## Polar metabolites (HILIC positive mode) in human left ventricle: ischaemic cardiomyopathy with diabetes versus donor hearts

Left ventricular muscle was taken from hearts explanted at transplantation from patients with end-stage ischaemic cardiomyopathy, heart failure caused by coronary artery disease, who also had diabetes. It was compared with left ventricle from healthy donor hearts that could not be used for transplantation. All tissue was snap-frozen within about 40 minutes of aortic cross-clamp, and a targeted panel of water-soluble metabolites was measured by HILIC LC-MS/MS in positive ion mode. The diabetic patients were treated with metformin and insulin.

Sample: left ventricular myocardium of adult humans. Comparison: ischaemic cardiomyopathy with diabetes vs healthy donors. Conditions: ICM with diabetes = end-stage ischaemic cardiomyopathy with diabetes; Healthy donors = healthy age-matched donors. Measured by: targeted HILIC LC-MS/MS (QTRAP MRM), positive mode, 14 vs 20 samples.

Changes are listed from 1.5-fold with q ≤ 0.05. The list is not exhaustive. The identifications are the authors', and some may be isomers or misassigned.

Of 80 compounds tested, 1 was higher and none lower in “ICM with diabetes” than in “Healthy donors”.

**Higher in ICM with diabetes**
Triiodothyronine: 1.5x.

Cystamine, the disulfide of the coenzyme A breakdown product cysteamine, and the active thyroid hormone triiodothyronine are higher in the failing hearts. Much the same shift appears in failing hearts without diabetes or of non-ischaemic cause, so it reflects heart failure more than diabetes. Donor and explanted hearts also differ in clinical history and drug treatment before collection.